## Rattus norvegicus Foxo3 – Forkhead box O3

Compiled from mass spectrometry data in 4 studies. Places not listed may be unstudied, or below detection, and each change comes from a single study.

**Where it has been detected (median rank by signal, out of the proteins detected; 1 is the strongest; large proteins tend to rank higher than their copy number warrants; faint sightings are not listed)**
• R28 cells	#2200 of 4200 (1 study)
• INS-1E cells	#4900 of 10000 (1 study)

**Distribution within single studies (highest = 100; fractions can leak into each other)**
• fractions of INS-1E cells: cytoplasm 100, whole 40, membranes 19, nucleus 15

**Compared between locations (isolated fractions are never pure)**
• cytoplasm vs total lysate — Rattus norvegicus INS-1E cells — 1.9× higher (n=3)
• membrane fraction vs total lysate — Rattus norvegicus INS-1E cells — 2.6× lower (n=3)
• nucleus vs total lysate — Rattus norvegicus INS-1E cells — 2.7× lower (n=3)

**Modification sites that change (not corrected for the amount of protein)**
• S279 phosphorylation (D3ZBQ1): DNP vs untreated — differentiated rat L6 myotubes — 2.3× lower (n=4)
• S314 phosphorylation (D3ZBQ1): cyclosporine A (3 days) vs saline vehicle — kidney of Wistar rats — 1.4× higher (n=4)